== Drosophila melanogaster Leucine carboxyl methyltransferase 1 (BG:DS09217.4) ==

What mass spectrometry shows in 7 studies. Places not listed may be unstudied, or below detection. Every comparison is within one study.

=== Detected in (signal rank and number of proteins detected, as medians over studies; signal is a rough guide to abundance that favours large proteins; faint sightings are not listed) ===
* prepupa [#1800 of 6900 (1 study)]
* head [#1900 of 5300 (3 studies, 1800 to 2600)]
* S2R+ cells [#1900 of 4200 (1 study)]
* larva [#2400 of 5100 (2 studies, 1400 to 3300)]
* testis [#2900 of 5700 (1 study)]